Saccharomyces cerevisiae 2-dehydropantoate 2-reductase (PAN5)

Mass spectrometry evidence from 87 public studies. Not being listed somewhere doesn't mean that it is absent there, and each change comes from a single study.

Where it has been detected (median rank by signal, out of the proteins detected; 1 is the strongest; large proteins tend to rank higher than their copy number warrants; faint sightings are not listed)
- cultured cells: no. 790 of 3000 (80 studies, middle half 680 to 1100)
- meiotic cells: no. 1600 of 2600 (1 study)

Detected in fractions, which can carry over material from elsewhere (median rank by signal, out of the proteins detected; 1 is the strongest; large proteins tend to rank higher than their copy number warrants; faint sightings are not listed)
- cultured cells, mitochondria: no. 810 of 4100 (1 study)
- cultured cells, soluble fraction: no. 690 of 2700 (2 studies, 650 to 720)
- cultured cells, 3,000 g pellet: no. 1200 of 3900 (1 study)

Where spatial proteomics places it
- cytosol: yeast cells

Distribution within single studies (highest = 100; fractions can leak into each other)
- fractions of cultured cells: whole 100, crude membranes 15, carbonate-washed membranes 11, ER membranes, Rtn1 immunoisolation 6
- fractions of cultured cells: 50 kDa filter retentate 100, 100 kDa filter retentate 38, 30 kDa filter retentate 15
- fractions of cultured cells: 3,000 g pellet 100, 1,000 g pellet 76, cytosol 74, 6,000 g pellet 29, down to 78,000 g pellet 1

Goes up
- nitrogen limitation (C/N 30) vs carbon limitation [Saccharomyces cerevisiae chemostat cultures at dilution rate 0.2 per hour]: 2.2-fold (n=2)
- nitrogen limitation (C/N 50) vs carbon limitation [Saccharomyces cerevisiae chemostat cultures at dilution rate 0.2 per hour]: 3-fold (n=2)
- nitrogen limitation (C/N 115) vs carbon limitation [Saccharomyces cerevisiae chemostat cultures at dilution rate 0.2 per hour]: 3.7-fold (n=2)
- 42 °C for 60 min vs 25 °C, Hsf1-depleted Msn2/4-deleted cells [Saccharomyces cerevisiae cells]: 2.1-fold (n=3)
- 37 °C for 60 min vs 25 °C, Hsf1-depleted Msn2/4-deleted cells [Saccharomyces cerevisiae cells]: 1.6-fold (n=3)
- Hsf1 depletion with Msn2/Msn4 deletion vs wild type, at 37 °C for 60 min [Saccharomyces cerevisiae cells]: 2.2-fold (n=3)
- desiccated and rehydrated soluble fraction vs total lysate [clarified lysate of Saccharomyces cerevisiae BY4742 cells from log-phase culture]: 1.7-fold (n=3)
- prior heat shock vs no heat shock, 1 h glucose starvation [haploid Saccharomyces cerevisiae cells grown in SCD medium]: 1.7-fold (n=4)
- 37 °C vs 23 °C in wild type [mitochondria isolated from Saccharomyces cerevisiae YPH499 cells]: 1.9-fold (n=4)

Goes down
- 10 mM 3-AT (15 min) vs untreated, monosome fraction [sucrose gradient fractions of formaldehyde-crosslinked cytoplasmic extracts from Saccharomyces cerevisiae BY4741 cells]: 1.9-fold (n=4)
- ethanol vs glucose as carbon source, wild type [Saccharomyces cerevisiae cells]: 1.6-fold (n=4)
- oleate vs glucose as carbon source [whole cells of Saccharomyces cerevisiae strain BY4741]: 2.3-fold (n=4)
- Sam37 S194E,S199E,T201E phosphomimetic mutant vs wild type, both at 37 °C [mitochondria isolated from Saccharomyces cerevisiae YPH499 cells]: 1.8-fold (n=4)

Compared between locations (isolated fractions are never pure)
- Rtn1-isolated ER membranes vs whole cell lysate [Saccharomyces cerevisiae cells expressing Rtn1 bait grown in SCD complete medium]: 4.7-fold lower (n=3)